Zea mays H4C7 (Histone H4)

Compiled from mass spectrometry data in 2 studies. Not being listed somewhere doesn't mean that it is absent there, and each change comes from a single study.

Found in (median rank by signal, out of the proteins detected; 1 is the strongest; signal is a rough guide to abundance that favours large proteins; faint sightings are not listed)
  root	#40 of 1000 (2 studies, 21 to 59)
  leaf	#48 of 1400 (2 studies, 11 to 85)

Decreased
  PEG osmotic stress vs control in tolerant line [leaves of popcorn maize seedlings of the osmotic-tolerant inbred line 1824-2]: 1.6× (n=3)